## Drosophila melanogaster Coq5 – 2-methoxy-6-polyprenyl-1,4-benzoquinol methylase, mitochondrial

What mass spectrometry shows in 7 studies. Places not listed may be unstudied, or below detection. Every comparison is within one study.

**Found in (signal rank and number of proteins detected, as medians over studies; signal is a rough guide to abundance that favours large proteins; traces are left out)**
- flight muscle [rank 1100 of 2200 (1 study)]
- S2R+ cells [rank 2600 of 4200 (1 study)]
- head [rank 3300 of 5800 (2 studies, 3000 to 3600)]
- prepupa [rank 4100 of 6900 (1 study)]

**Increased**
- dissected guts of adult male Drosophila melanogaster | P. entomophila infection (6 h) vs uninfected | 1.7× (n=5)
- dissected guts of adult male Drosophila melanogaster | P. entomophila infection (16 h) vs uninfected | 2.2× (n=5)
- dissected guts of adult female Drosophila melanogaster | P. entomophila infection (16 h) vs uninfected | 2.3× (n=5)

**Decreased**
- indirect flight muscles of adult Drosophila melanogaster | salm knockdown vs wild type | 3.1× (n=2)

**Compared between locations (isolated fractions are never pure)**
- Drosophila melanogaster | jump muscle vs flight muscle | 6.5× lower (n=2)